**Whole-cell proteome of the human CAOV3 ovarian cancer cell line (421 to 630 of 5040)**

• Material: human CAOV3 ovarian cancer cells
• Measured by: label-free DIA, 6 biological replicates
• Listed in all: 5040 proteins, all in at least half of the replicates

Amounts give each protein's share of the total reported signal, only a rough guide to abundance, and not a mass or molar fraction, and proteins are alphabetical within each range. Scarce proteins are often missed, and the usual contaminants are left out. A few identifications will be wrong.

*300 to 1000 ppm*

| gene name | protein name |
| --- | --- |
| ABHD11 | sn-1-specific diacylglycerol lipase ABHD11 |
| ACADVL | Very long-chain specific acyl-CoA dehydrogenase, mitochondrial |
| ACP1 | Low molecular weight phosphotyrosine protein phosphatase |
| AK2 | Adenylate kinase 2, mitochondrial |
| AKR1B10 | Aldo-keto reductase family 1 member B10 |
| ALDOC | Fructose-bisphosphate aldolase C |
| ANXA11 | Annexin A11 |
| ARF1 | ADP-ribosylation factor 1 |
| ARF4 | ADP-ribosylation factor 4 |
| ARL8B | ADP-ribosylation factor-like protein 8B |
| ARPC5 | Actin-related protein 2/3 complex subunit 5 |
| ATIC | Bifunctional purine biosynthesis protein ATIC |
| ATP1B1 | Sodium/potassium-transporting ATPase subunit beta-1 |
| ATP5F1C | ATP synthase F(1) complex subunit gamma, mitochondrial |
| ATP5F1D | ATP synthase F(1) complex subunit delta, mitochondrial |
| ATP5PO | ATP synthase peripheral stalk subunit OSCP, mitochondrial |
| BCAP31 | B-cell receptor-associated protein 31 |
| BLVRA | Biliverdin reductase A |
| BOLA2 | BolA-like protein 2 |
| CACYBP | Calcyclin-binding protein |
| CAD | Multifunctional protein CAD |
| CAPN2 | Calpain-2 catalytic subunit |
| CCT2 | T-complex protein 1 subunit beta |
| CCT4 | T-complex protein 1 subunit delta |
| CCT5 | T-complex protein 1 subunit epsilon |
| CDK1 | Cyclin-dependent kinase 1 |
| COPB1 | Coatomer subunit beta |
| COPB2 | Coatomer subunit beta' |
| COX5B | Cytochrome c oxidase subunit 5B, mitochondrial |
| CRIP2 | Cysteine-rich protein 2 |
| CRKL | Crk-like protein |
| CTNND1 | Catenin delta-1 |
| CTTN | Src substrate cortactin |
| CUL5 | Cullin-5 |
| CYB5R3 | NADH-cytochrome b5 reductase 3 |
| DCTN2 | Dynactin subunit 2 |
| DDAH1 | N(G),N(G)-dimethylarginine dimethylaminohydrolase 1 |
| DDB1 | DNA damage-binding protein 1 |
| DDX17 | Probable ATP-dependent RNA helicase DDX17 |
| DDX21 | Nucleolar RNA helicase 2 |
| DDX5 | Probable ATP-dependent RNA helicase DDX5 |
| DIAPH1 | Protein diaphanous homolog 1 |
| ECH1 | Delta(3,5)-Delta(2,4)-dienoyl-CoA isomerase, mitochondrial |
| EIF3C | Eukaryotic translation initiation factor 3 subunit C |
| EIF4A3 | Eukaryotic initiation factor 4A-III |
| EIF4G1 | Eukaryotic translation initiation factor 4 gamma 1 |
| ESD | S-formylglutathione hydrolase |
| ESYT2 | Extended synaptotagmin-2 |
| ETF1 | Eukaryotic peptide chain release factor subunit 1 |
| ETFA | Electron transfer flavoprotein subunit alpha, mitochondrial |
| ETHE1 | Persulfide dioxygenase ETHE1, mitochondrial |
| EWSR1 | RNA-binding protein EWS |
| FABP5 | Fatty acid-binding protein 5 |
| FBXO2 | F-box only protein 2 |
| FDFT1 | Squalene synthase |
| FEN1 | Flap endonuclease 1 |
| FH | Fumarate hydratase, mitochondrial |
| FUBP1 | Far upstream element-binding protein 1 |
| FUCA1 | Tissue alpha-L-fucosidase |
| G3BP1 | Ras GTPase-activating protein-binding protein 1 |
| GART | Trifunctional purine biosynthetic protein adenosine-3 |
| GCLC | Glutamate--cysteine ligase catalytic subunit |
| GCN1 | Stalled ribosome sensor GCN1 |
| GET3 | ATPase GET3 |
| GGCT | Gamma-glutamylcyclotransferase |
| GLO1 | Lactoylglutathione lyase |
| GLS | Glutaminase kidney isoform, mitochondrial |
| GNE | Bifunctional UDP-N-acetylglucosamine 2-epimerase/N-acetylmannosamine kinase |
| GNPDA1 | Glucosamine-6-phosphate deaminase 1 |
| GNS | N-acetylglucosamine-6-sulfatase |
| GSR | Glutathione reductase, mitochondrial |
| H1-3 | Histone H1.3 |
| HACD2 | Very-long-chain (3R)-3-hydroxyacyl-CoA dehydratase 2 |
| HADHA | Trifunctional enzyme subunit alpha, mitochondrial |
| HDGF | Hepatoma-derived growth factor |
| HK1 | Hexokinase-1 |
| HNRNPDL | Heterogeneous nuclear ribonucleoprotein D-like |
| HNRNPH1 | Heterogeneous nuclear ribonucleoprotein H |
| HPRT1 | Hypoxanthine-guanine phosphoribosyltransferase |
| HSPH1 | Heat shock protein 105 kDa |
| ICAM1 | Intercellular adhesion molecule 1 |
| IDH1 | Isocitrate dehydrogenase [NADP] cytoplasmic |
| IDH2 | Isocitrate dehydrogenase [NADP], mitochondrial |
| IDI1 | Isopentenyl-diphosphate Delta-isomerase 1 |
| ILF3 | Interleukin enhancer-binding factor 3 |
| KHDRBS1 | KH domain-containing, RNA-binding, signal transduction-associated protein 1 |
| KHSRP | Far upstream element-binding protein 2 |
| KIF5B | Kinesin-1 heavy chain |
| L1CAM | Neural cell adhesion molecule L1 |
| LAMP2 | Lysosome-associated membrane glycoprotein 2 |
| LAP3 | Cytosol aminopeptidase |
| LGALS3BP | Galectin-3-binding protein |
| LMAN1 | Protein ERGIC-53 |
| LMNA | Prelamin-A/C |
| LTA4H | Leukotriene A-4 hydrolase |
| MAT2A | S-adenosylmethionine synthase isoform type-2 |
| MCM2 | DNA replication licensing factor MCM2 |
| MCM3 | DNA replication licensing factor MCM3 |
| MCTS1 | Malignant T-cell-amplified sequence 1 |
| MESD | LRP chaperone MESD |
| MGST2 | Microsomal glutathione S-transferase 2 |
| MTHFD2 | Bifunctional methylenetetrahydrofolate dehydrogenase/cyclohydrolase, mitochondrial |
| MYH14 | Myosin-14 |
| NCEH1 | Neutral cholesterol ester hydrolase 1 |
| NONO | Non-POU domain-containing octamer-binding protein |
| NOSIP | Nitric oxide synthase-interacting protein |
| NSD2 | Histone-lysine N-methyltransferase NSD2 |
| OTUB1 | Ubiquitin thioesterase OTUB1 |
| PCBD1 | Pterin-4-alpha-carbinolamine dehydratase |
| PCBP3/PCBP1/PCBP2 | Poly(rC)-binding protein 3 |
| PDHA1 | Pyruvate dehydrogenase E1 component subunit alpha, somatic form, mitochondrial |
| PDHB | Pyruvate dehydrogenase E1 component subunit beta, mitochondrial |
| PGM3 | Phosphoacetylglucosamine mutase |
| PGRMC2 | Membrane-associated progesterone receptor component 2 |
| PLEC | Plectin |
| PON2 | Serum paraoxonase/arylesterase 2 |
| PSMA1 | Proteasome subunit alpha type-1 |
| PSMA2 | Proteasome subunit alpha type-2 |
| PSMA3 | Proteasome subunit alpha type-3 |
| PSMA4 | Proteasome subunit alpha type-4 |
| PSMA7 | Proteasome subunit alpha type-7 |
| PSMB1 | Proteasome subunit beta type-1 |
| PSMB6 | Proteasome subunit beta type-6 |
| PSMC4 | 26S proteasome regulatory subunit 6B |
| PSMD1 | 26S proteasome non-ATPase regulatory subunit 1 |
| PSMD2 | 26S proteasome non-ATPase regulatory subunit 2 |
| PSMD8 | 26S proteasome non-ATPase regulatory subunit 8 |
| PSPH | Phosphoserine phosphatase |
| RAB18 | Ras-related protein Rab-18 |
| RAB33B | Ras-related protein Rab-33B |
| RAC3/RAC1 | Ras-related C3 botulinum toxin substrate 3 |
| RAD23B | UV excision repair protein RAD23 homolog B |
| RBM4B/RBM4 | RNA-binding protein 4B |
| RCC1 | Regulator of chromosome condensation |
| RCC2 | Protein RCC2 |
| RCN1 | Reticulocalbin-1 |
| RHOC/RHOA | Rho-related GTP-binding protein RhoC |
| RPL10 | Large ribosomal subunit protein uL16 |
| RPL10A | Large ribosomal subunit protein uL1 |
| RPL12 | Large ribosomal subunit protein uL11 |
| RPL21 | Large ribosomal subunit protein eL21 |
| RPL36 | Large ribosomal subunit protein eL36 |
| RPL9 | Large ribosomal subunit protein uL6 |
| RPLP1 | Large ribosomal subunit protein P1 |
| RPLP2 | Large ribosomal subunit protein P2 |
| RPN2 | Dolichyl-diphosphooligosaccharide--protein glycosyltransferase subunit 2 |
| RPS23 | Small ribosomal subunit protein uS12 |
| RRBP1 | Ribosome-binding protein 1 |
| SARNP | SAP domain-containing ribonucleoprotein |
| SARS1 | Serine--tRNA ligase, cytoplasmic |
| SCRN1 | Secernin-1 |
| SEPTIN10 | Septin-10 |
| SERBP1 | SERPINE1 mRNA-binding protein 1 |
| SF3B1 | Splicing factor 3B subunit 1 |
| SKP1 | S-phase kinase-associated protein 1 |
| SLC16A3 | Monocarboxylate transporter 4 |
| SLC25A10 | Mitochondrial dicarboxylate carrier |
| SLC25A11 | Mitochondrial 2-oxoglutarate/malate carrier protein |
| SLC25A6 | ADP/ATP translocase 3 |
| SLIRP | SRA stem-loop-interacting RNA-binding protein, mitochondrial |
| SNRNP70 | U1 small nuclear ribonucleoprotein 70 kDa |
| SRSF1 | Serine/arginine-rich splicing factor 1 |
| SSR1 | Translocon-associated protein subunit alpha |
| STAT1 | Signal transducer and activator of transcription 1-alpha/beta |
| STT3A | Dolichyl-diphosphooligosaccharide--protein glycosyltransferase subunit STT3A |
| TACSTD2 | Tumor-associated calcium signal transducer 2 |
| TCP1 | T-complex protein 1 subunit alpha |
| TECR | Very-long-chain enoyl-CoA reductase |
| TIA1/TIAL1 | Cytotoxic granule associated RNA binding protein TIA1 |
| TNPO1 | Transportin-1 |
| TXNDC5 | Thioredoxin domain-containing protein 5 |
| U2AF2 | Splicing factor U2AF 65 kDa subunit |
| UBE2K | Ubiquitin-conjugating enzyme E2 K |
| UGP2 | UTP--glucose-1-phosphate uridylyltransferase |
| VAPA | Vesicle-associated membrane protein-associated protein A |
| VDAC1 | Non-selective voltage-gated ion channel VDAC1 |
| YWHAH | 14-3-3 protein eta |
| ZYX | Zyxin |

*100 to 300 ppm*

| gene | protein name |
| --- | --- |
| ACTR2 | Actin-related protein 2 |
| ANP32B | Acidic leucine-rich nuclear phosphoprotein 32 family member B |
| API5 | Apoptosis inhibitor 5 |
| ARPC2 | Actin-related protein 2/3 complex subunit 2 |
| CBX3 | Chromobox protein homolog 3 |
| CNPY2 | Protein canopy homolog 2 |
| CTPS1 | CTP synthase 1 |
| GHITM | Growth hormone-inducible transmembrane protein |
| HNRNPAB | Heterogeneous nuclear ribonucleoprotein A/B |
| HNRNPUL1 | Heterogeneous nuclear ribonucleoprotein U-like protein 1 |
| HSD17B4 | Peroxisomal multifunctional enzyme type 2 |
| HYOU1 | Hypoxia up-regulated protein 1 |
| IDE | Insulin-degrading enzyme |
| KIF1A | Kinesin-like protein KIF1A |
| MCM5 | DNA replication licensing factor MCM5 |
| MYOF | Myoferlin |
| PDCD6 | Programmed cell death protein 6 |
| PEPD | Xaa-Pro dipeptidase |
| PIP4K2C | Phosphatidylinositol 5-phosphate 4-kinase type-2 gamma |
| PNPLA6 | Patatin-like phospholipase domain-containing protein 6 |
| PRMT1 | Protein arginine N-methyltransferase 1 |
| PTBP1 | Polypyrimidine tract-binding protein 1 |
| RNH1 | Ribonuclease inhibitor |
| RPS26 | Small ribosomal subunit protein eS26 |
| SAR1A | Small COPII coat GTPase SAR1A |
| SSBP1 | Single-stranded DNA-binding protein, mitochondrial |
| TERF2IP | Telomeric repeat-binding factor 2-interacting protein 1 |
| TM9SF3 | Transmembrane 9 superfamily member 3 |
| TRAP1 | Heat shock protein 75 kDa, mitochondrial |
| TUBB4B | Tubulin beta-4B chain |
| USP39 | Ubiquitin carboxyl-terminal hydrolase 39 |
| VPS26A | Vacuolar protein sorting-associated protein 26A |